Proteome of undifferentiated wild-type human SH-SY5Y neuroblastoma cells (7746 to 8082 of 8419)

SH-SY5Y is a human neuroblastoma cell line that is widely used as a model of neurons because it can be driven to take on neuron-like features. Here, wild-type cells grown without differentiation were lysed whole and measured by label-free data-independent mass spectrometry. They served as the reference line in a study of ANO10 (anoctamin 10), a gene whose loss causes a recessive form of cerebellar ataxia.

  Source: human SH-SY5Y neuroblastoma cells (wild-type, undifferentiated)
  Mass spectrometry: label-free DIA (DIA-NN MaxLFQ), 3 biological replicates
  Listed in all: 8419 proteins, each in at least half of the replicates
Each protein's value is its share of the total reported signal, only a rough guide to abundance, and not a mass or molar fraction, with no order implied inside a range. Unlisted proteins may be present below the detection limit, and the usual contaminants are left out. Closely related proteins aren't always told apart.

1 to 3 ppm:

| gene | protein name |
| --- | --- |
| ABCA1 | Phospholipid-transporting ATPase ABCA1 |
| ABHD4 | (Lyso)-N-acylphosphatidylethanolamine lipase |
| ACAP3 | Arf-GAP with coiled-coil, ANK repeat and PH domain-containing protein 3 |
| ACCS | 1-aminocyclopropane-1-carboxylate synthase-like protein 1 |
| ADGRA3 | Adhesion G protein-coupled receptor A3 |
| ADSS1 | Adenylosuccinate synthetase isozyme 1 |
| AFF3 | AF4/FMR2 family member 3 |
| AKR1B10 | Aldo-keto reductase family 1 member B10 |
| AMIGO3 | Amphoterin-induced protein 3 |
| ANGPTL2 | Angiopoietin-related protein 2 |
| AP1S3 | AP-1 complex subunit sigma-3 |
| AP5S1 | AP-5 complex subunit sigma-1 |
| ARHGAP19 | Rho GTPase-activating protein 19 |
| ARMC5 | Armadillo repeat-containing protein 5 |
| ARMCX5 | Armadillo repeat-containing X-linked protein 5 |
| ARSK | Arylsulfatase K |
| B3GNT2 | N-acetyllactosaminide beta-1,3-N-acetylglucosaminyltransferase 2 |
| B9D1 | B9 domain-containing protein 1 |
| BDP1 | Transcription factor TFIIIB component B'' homolog |
| BMPR1A | Bone morphogenetic protein receptor type-1A |
| BRWD1 | Bromodomain and WD repeat-containing protein 1 |
| BTBD9 | BTB/POZ domain-containing protein 9 |
| C2CD2 | C2 domain-containing protein 2 |
| CABLES2 | CDK5 and ABL1 enzyme substrate 2 |
| CACNA2D2 | Voltage-dependent calcium channel subunit alpha-2/delta-2 |
| CAPG | Macrophage-capping protein |
| CASP8AP2 | CASP8-associated protein 2 |
| CCSAP | Centriole, cilia and spindle-associated protein |
| CCSER2 | Serine-rich coiled-coil domain-containing protein 2 |
| CDC7 | Cell division cycle 7-related protein kinase |
| CDK11A | Cyclin-dependent kinase 11A |
| CELSR1 | Cadherin EGF LAG seven-pass G-type receptor 1 |
| CELSR3 | Cadherin EGF LAG seven-pass G-type receptor 3 |
| CENPE | Centromere-associated protein E |
| CENPL | Centromere protein L |
| CEP104 | Centrosomal protein of 104 kDa |
| CEP89 | Centrosomal protein of 89 kDa |
| CHMP5 | Charged multivesicular body protein 5 |
| CHN2 | Beta-chimaerin |
| CHST10 | Carbohydrate sulfotransferase 10 |
| CLCN2 | Chloride channel protein 2 |
| CLN6 | Ceroid-lipofuscinosis neuronal protein 6 |
| CLOCK | Circadian locomoter output cycles protein kaput |
| CNTN1 | Contactin-1 |
| CNTROB | Centrobin |
| COCH | Cochlin |
| COL1A2 | Collagen alpha-2(I) chain |
| COL7A1 | Collagen alpha-1(VII) chain |
| COMTD1 | Catechol O-methyltransferase domain-containing protein 1 |
| COQ10A | Coenzyme Q-binding protein COQ10 homolog A, mitochondrial |
| COQ9 | Ubiquinone biosynthesis protein COQ9, mitochondrial |
| CORO2B | Coronin-2B |
| CPAP | Centrosomal P4.1-associated protein |
| CRISPLD1 | Cysteine-rich secretory protein LCCL domain-containing 1 |
| CRTC3 | CREB-regulated transcription coactivator 3 |
| CSDC2 | Cold shock domain-containing protein C2 |
| CTDSP2 | Carboxy-terminal domain RNA polymerase II polypeptide A small phosphatase 2 |
| CYTH2 | Cytohesin-2 |
| DAPK2 | Death-associated protein kinase 2 |
| DENND4A | C-myc promoter-binding protein |
| DESI2 | Deubiquitinase DESI2 |
| DET1 | DET1 homolog |
| DGKI | Diacylglycerol kinase iota |
| DISP1 | Protein dispatched homolog 1 |
| DMTF1 | Cyclin-D-binding Myb-like transcription factor 1 |
| DNAJB9 | DnaJ homolog subfamily B member 9 |
| DNAJC12 | DnaJ homolog subfamily C member 12 |
| DOT1L | Histone-lysine N-methyltransferase, H3 lysine-79 specific |
| DPH7 | Diphthine methyltransferase |
| DUSP16 | Dual specificity protein phosphatase 16 |
| EEF1AKMT1 | EEF1A lysine methyltransferase 1 |
| EEF2KMT | Protein-lysine N-methyltransferase EEF2KMT |
| EFR3B | Protein EFR3 homolog B |
| EFS | Embryonal Fyn-associated substrate |
| EIF4EBP2 | Eukaryotic translation initiation factor 4E-binding protein 2 |
| EMC9 | ER membrane protein complex subunit 9 |
| ENDOV | Endonuclease V |
| ENOX2 | Ecto-NOX disulfide-thiol exchanger 2 |
| ENTPD6 | Ectonucleoside triphosphate diphosphohydrolase 6 |
| EPB41L2 | Band 4.1-like protein 2 |
| EPHB1 | Ephrin type-B receptor 1 |
| EPHX4 | Epoxide hydrolase 4 |
| ETAA1 | Ewing's tumor-associated antigen 1 |
| FADS3 | Fatty acid desaturase 3 |
| FAM110A | Protein FAM110A |
| FAM171B | Protein FAM171B |
| FAM177A1 | Protein FAM177A1 |
| FAM185A | Protein FAM185A |
| FAM200A | Protein FAM200A |
| FAM221A | Protein FAM221A |
| FAM234B | Protein FAM234B |
| FBXL2 | F-box/LRR-repeat protein 2 |
| FGFR1OP2 | FGFR1 oncogene partner 2 |
| FHIT | Bis(5'-adenosyl)-triphosphatase |
| FHOD3 | FH1/FH2 domain-containing protein 3 |
| FLT1 | Vascular endothelial growth factor receptor 1 |
| FLYWCH1 | FLYWCH-type zinc finger-containing protein 1 |
| FNDC10 | Fibronectin type III domain-containing protein 10 |
| FSTL3 | Follistatin-related protein 3 |
| GALNT16 | Polypeptide N-acetylgalactosaminyltransferase 16 |
| GATA2 | Endothelial transcription factor GATA-2 |
| GCNT4 | Beta-1,3-galactosyl-O-glycosyl-glycoprotein beta-1,6-N-acetylglucosaminyltransferase 4 |
| GINM1 | Glycoprotein integral membrane protein 1 |
| GJC1 | Gap junction gamma-1 protein |
| GPR155 | Lysosomal cholesterol signaling protein |
| GRAMD2B | GRAM domain-containing protein 2B |
| H2AX | Histone H2AX |
| HACD4 | Very-long-chain (3R)-3-hydroxyacyl-CoA dehydratase 4 |
| HBEGF | Proheparin-binding EGF-like growth factor |
| HDAC5 | Histone deacetylase 5 |
| HECW2 | E3 ubiquitin-protein ligase HECW2 |
| HEMK2 | Methyltransferase HEMK2 |
| HMBOX1 | Homeobox-containing protein 1 |
| HMGN5 | High mobility group nucleosome-binding domain-containing protein 5 |
| HMGXB3 | HMG domain-containing protein 3 |
| HOXC4 | Homeobox protein Hox-C4 |
| HSPBAP1 | HSPB1-associated protein 1 |
| HYPK | Huntingtin-interacting protein K |
| ID1 | DNA-binding protein inhibitor ID-1 |
| IDS | Iduronate 2-sulfatase |
| IL4I1 | L-amino-acid oxidase |
| INPP5E | Phosphatidylinositol polyphosphate 5-phosphatase type IV |
| INPP5J | Phosphatidylinositol 4,5-bisphosphate 5-phosphatase A |
| IQCE | IQ domain-containing protein E |
| ITPKA | Inositol-trisphosphate 3-kinase A |
| ITPR3 | Inositol 1,4,5-trisphosphate-gated calcium channel ITPR3 |
| ITPRIPL1 | Inositol 1,4,5-trisphosphate receptor-interacting protein-like 1 |
| JAK2 | Tyrosine-protein kinase JAK2 |
| JMJD4 | 2-oxoglutarate and iron-dependent oxygenase JMJD4 |
| JOSD1 | Josephin-1 |
| JPH1 | Junctophilin-1 |
| JPH4 | Junctophilin-4 |
| KBTBD11 | Kelch repeat and BTB domain-containing protein 11 |
| KCNAB2 | Voltage-gated potassium channel subunit beta-2 |
| KICS2 | KICSTOR subunit 2 |
| KIF1A | Kinesin-like protein KIF1A |
| KLF12 | Krueppel-like factor 12 |
| LANCL3 | LanC-like protein 3 |
| LDB1 | LIM domain-binding protein 1 |
| LMF1 | Lipase maturation factor 1 |
| LMO4 | LIM domain transcription factor LMO4 |
| LRP1B | Low-density lipoprotein receptor-related protein 1B |
| LRR1 | Leucine-rich repeat protein 1 |
| LRRC45 | Leucine-rich repeat-containing protein 45 |
| LSM11 | U7 snRNA-associated Sm-like protein LSm11 |
| LTBP2 | Latent-transforming growth factor beta-binding protein 2 |
| MAGEA10 | Melanoma-associated antigen 10 |
| MAGEA12 | Melanoma-associated antigen 12 |
| MAGEH1 | Melanoma-associated antigen H1 |
| MARCHF7 | E3 ubiquitin-protein ligase MARCHF7 |
| MAST2 | Microtubule-associated serine/threonine-protein kinase 2 |
| MBIP | MAP3K12-binding inhibitory protein 1 |
| MEGF6 | Multiple epidermal growth factor-like domains protein 6 |
| MFAP3 | Microfibril-associated glycoprotein 3 |
| MICU3 | Calcium uptake protein 3, mitochondrial |
| MINDY1 | Ubiquitin carboxyl-terminal hydrolase MINDY-1 |
| MINDY4 | Probable ubiquitin carboxyl-terminal hydrolase MINDY-4 |
| MLLT3 | Protein AF-9 |
| MNT | Max-binding protein MNT |
| MOCS1 | Molybdenum cofactor biosynthesis protein 1 |
| MSANTD4 | Myb/SANT-like DNA-binding domain-containing protein 4 |
| MTF1 | Metal regulatory transcription factor 1 |
| NAP1L5 | Nucleosome assembly protein 1-like 5 |
| NCAM2 | Neural cell adhesion molecule 2 |
| NDST4 | Bifunctional heparan sulfate N-deacetylase/N-sulfotransferase 4 |
| NDUFV3 | NADH dehydrogenase [ubiquinone] flavoprotein 3, mitochondrial |
| NENF | Neudesin |
| NEO1 | Neogenin |
| NET1 | Neuroepithelial cell-transforming gene 1 protein |
| NFATC3 | Nuclear factor of activated T-cells, cytoplasmic 3 |
| NHS | Actin remodeling regulator NHS |
| NHSL2 | NHS-like protein 2 |
| NIPSNAP3B | Protein NipSnap homolog 3B |
| NR2C1 | Nuclear receptor subfamily 2 group C member 1 |
| NR2C2AP | Nuclear receptor 2C2-associated protein |
| NSD1 | Histone-lysine N-methyltransferase, H3 lysine-36 specific |
| NTAQ1 | Protein N-terminal glutamine amidohydrolase |
| NUCB2 | Nucleobindin-2 |
| OGFRL1 | Opioid growth factor receptor-like protein 1 |
| OGG1 | N-glycosylase/DNA lyase |
| OLFML2B | Olfactomedin-like protein 2B |
| OXLD1 | Oxidoreductase-like domain-containing protein 1 |
| PALMD | Palmdelphin |
| PAOX | Peroxisomal N(1)-acetyl-spermine/spermidine oxidase |
| PARD3B | Partitioning defective 3 homolog B |
| PARD6A | Partitioning defective 6 homolog alpha |
| PCGF1 | Polycomb group RING finger protein 1 |
| PCGF5 | Polycomb group RING finger protein 5 |
| PCMTD2 | Protein-L-isoaspartate O-methyltransferase domain-containing protein 2 |
| PFDN4 | Prefoldin subunit 4 |
| PFKFB4 | 6-phosphofructo-2-kinase/fructose-2,6-bisphosphatase 4 |
| PHETA2 | Sesquipedalian-2 |
| PLCE1 | 1-phosphatidylinositol 4,5-bisphosphate phosphodiesterase epsilon-1 |
| PLCL1 | Inactive phospholipase C-like protein 1 |
| PLD6 | Mitochondrial cardiolipin hydrolase |
| PLEKHM1 | Pleckstrin homology domain-containing family M member 1 |
| PMF1 | Polyamine-modulated factor 1 |
| POLL | DNA polymerase lambda |
| POLM | DNA-directed DNA/RNA polymerase mu |
| PPIP5K1 | Inositol hexakisphosphate and diphosphoinositol-pentakisphosphate kinase 1 |
| PPP1R2 | Protein phosphatase inhibitor 2 |
| PRDM4 | PR domain zinc finger protein 4 |
| PRKAB2 | 5'-AMP-activated protein kinase subunit beta-2 |
| PRKCH | Protein kinase C eta type |
| PRKCZ | Protein kinase C zeta type |
| PURG | Purine-rich element-binding protein gamma |
| PUS10 | tRNA pseudouridine synthase Pus10 |
| PUSL1 | tRNA pseudouridine synthase-like 1 |
| PWWP2B | PWWP domain-containing protein 2B |
| RAB40C | Ras-related protein Rab-40C |
| RAD54L | DNA repair and recombination protein RAD54-like |
| RADIL | Ras-associating and dilute domain-containing protein |
| RANGRF | Ran guanine nucleotide release factor |
| RAP1GAP | Rap1 GTPase-activating protein 1 |
| RBL1 | Retinoblastoma-like protein 1 |
| RBM20 | RNA-binding protein 20 |
| RBPMS2 | RNA-binding protein with multiple splicing 2 |
| RCBTB1 | RCC1 and BTB domain-containing protein 1 |
| RCOR2 | REST corepressor 2 |
| RGL3 | Ral guanine nucleotide dissociation stimulator-like 3 |
| RIMKLB | Beta-citrylglutamate synthase B |
| RNF130 | E3 ubiquitin-protein ligase RNF130 |
| RNF139 | E3 ubiquitin-protein ligase RNF139 |
| RNF145 | RING finger protein 145 |
| RNF152 | E3 ubiquitin-protein ligase RNF152 |
| RREB1 | Ras-responsive element-binding protein 1 |
| RUSC2 | AP-4 complex accessory subunit RUSC2 |
| SANBR | SANT and BTB domain regulator of class switch recombination |
| SCLT1 | Sodium channel and clathrin linker 1 |
| SDHAF4 | Succinate dehydrogenase assembly factor 4, mitochondrial |
| SDK1 | Protein sidekick-1 |
| SEMA3A | Semaphorin-3A |
| SENP7 | Sentrin-specific protease 7 |
| SETD1B | Histone-lysine N-methyltransferase SETD1B |
| SETD9 | SET domain-containing protein 9 |
| SGK3 | Serine/threonine-protein kinase Sgk3 |
| SGO1 | Shugoshin 1 |
| SHQ1 | Protein SHQ1 homolog |
| SLAIN1 | SLAIN motif-containing protein 1 |
| SLC18A3 | Vesicular acetylcholine transporter |
| SLC31A1 | High affinity copper uptake protein 1 |
| SLC35A1 | CMP-sialic acid transporter |
| SLC37A3 | Sugar phosphate exchanger 3 |
| SLC47A1 | Multidrug and toxin extrusion protein 1 |
| SLC4A8 | Electroneutral sodium bicarbonate exchanger 1 |
| SLC6A15 | Sodium-dependent neutral amino acid transporter B(0)AT2 |
| SLC6A8 | Sodium- and chloride-dependent creatine transporter 1 |
| SLF1 | SMC5-SMC6 complex localization factor protein 1 |
| SLF2 | SMC5-SMC6 complex localization factor protein 2 |
| SMIM13 | Small integral membrane protein 13 |
| SMUG1 | Single-strand selective monofunctional uracil DNA glycosylase |
| SNRNP25 | U11/U12 small nuclear ribonucleoprotein 25 kDa protein |
| SNRNP35 | U11/U12 small nuclear ribonucleoprotein 35 kDa protein |
| SNRPB | Small nuclear ribonucleoprotein-associated proteins B and B' |
| SP140L | Nuclear body protein SP140-like protein |
| SP2 | Transcription factor Sp2 |
| SPHK1 | Sphingosine kinase 1 |
| SPOCK1 | Testican-1 |
| STAC | SH3 and cysteine-rich domain-containing protein |
| STRIP2 | Striatin-interacting protein 2 |
| SUFU | Suppressor of fused homolog |
| TBC1D9 | TBC1 domain family member 9 |
| TENM4 | Teneurin-4 |
| TEPSIN | AP-4 complex accessory subunit Tepsin |
| THAP4 | Peroxynitrite isomerase THAP4 |
| TIAM1 | Rho guanine nucleotide exchange factor TIAM1 |
| TIGD2 | Tigger transposable element-derived protein 2 |
| TIPIN | TIMELESS-interacting protein |
| TLCD1 | TLC domain-containing protein 1 |
| TMEM102 | Transmembrane protein 102 |
| TMEM248 | Transmembrane protein 248 |
| TMEM268 | Transmembrane protein 268 |
| TMEM39B | Transmembrane protein 39B |
| TMEM50A | Transmembrane protein 50A |
| TMEM51 | Transmembrane protein 51 |
| TMEM98 | Transmembrane protein 98 |
| TNFRSF10A | Tumor necrosis factor receptor superfamily member 10A |
| TRAF4 | TNF receptor-associated factor 4 |
| TRAK1 | Trafficking kinesin-binding protein 1 |
| TRAK2 | Trafficking kinesin-binding protein 2 |
| TRAPPC6A | Trafficking protein particle complex subunit 6A |
| TRIM23 | E3 ubiquitin-protein ligase TRIM23 |
| TRIM55 | Tripartite motif-containing protein 55 |
| TRIM62 | E3 ubiquitin-protein ligase TRIM62 |
| TTC12 | Tetratricopeptide repeat protein 12 |
| TTC39B | Tetratricopeptide repeat protein 39B |
| TTC7B | Tetratricopeptide repeat protein 7B |
| TUB | Tubby protein homolog |
| TUBE1 | Tubulin epsilon chain |
| TULP4 | Tubby-related protein 4 |
| TXN2 | Thioredoxin, mitochondrial |
| TXNL4B | Thioredoxin-like protein 4B |
| UBE2Q2 | Ubiquitin-conjugating enzyme E2 Q2 |
| UBE3D | E3 ubiquitin-protein ligase E3D |
| UBQLN2 | Ubiquilin-2 |
| UBXN8 | UBX domain-containing protein 8 |
| UPF3A | Regulator of nonsense transcripts 3A |
| USP35 | Ubiquitin carboxyl-terminal hydrolase 35 |
| USP37 | Ubiquitin carboxyl-terminal hydrolase 37 |
| USP46 | Ubiquitin carboxyl-terminal hydrolase 46 |
| USP9Y | Ubiquitin carboxyl-terminal hydrolase 9Y |
| VGF | Neurosecretory protein VGF |
| WASHC3 | WASH complex subunit 3 |
| WBP1L | WW domain binding protein 1-like |
| WDR5B | WD repeat-containing protein 5B |
| XPA | DNA repair protein complementing XP-A cells |
| YAE1 | Protein YAE1 homolog |
| YY1AP1 | YY1-associated protein 1 |
| ZBED3 | Zinc finger BED domain-containing protein 3 |
| ZBTB17 | Zinc finger and BTB domain-containing protein 17 |
| ZBTB4 | Zinc finger and BTB domain-containing protein 4 |
| ZBTB43 | Zinc finger and BTB domain-containing protein 43 |
| ZBTB8OS | Protein archease |
| ZFP62 | Zinc finger protein 62 homolog |
| ZFP64 | Zinc finger protein 64 |
| ZMAT5 | Zinc finger matrin-type protein 5 |
| ZNF16 | Zinc finger protein 16 |
| ZNF189 | Zinc finger protein 189 |
| ZNF195 | Zinc finger protein 195 |
| ZNF227 | Zinc finger protein 227 |
| ZNF239 | Zinc finger protein 239 |
| ZNF324 | Zinc finger protein 324A |
| ZNF35 | Zinc finger protein 35 |
| ZNF385A | Zinc finger protein 385A |
| ZNF430 | Zinc finger protein 430 |
| ZNF436 | Zinc finger protein 436 |
| ZNF444 | Zinc finger protein 444 |
| ZNF446 | Zinc finger protein 446 |
| ZNF483 | Zinc finger protein 483 |
| ZNF536 | Zinc finger protein 536 |
| ZNF555 | Zinc finger protein 555 |
| ZNF672 | Zinc finger protein 672 |
| ZNF770 | Zinc finger protein 770 |
| ZNF777 | Zinc finger protein 777 |
| ZNF791 | Zinc finger protein 791 |
| ZSCAN26 | Zinc finger and SCAN domain-containing protein 26 |
| ZSWIM9 | Uncharacterized protein ZSWIM9 |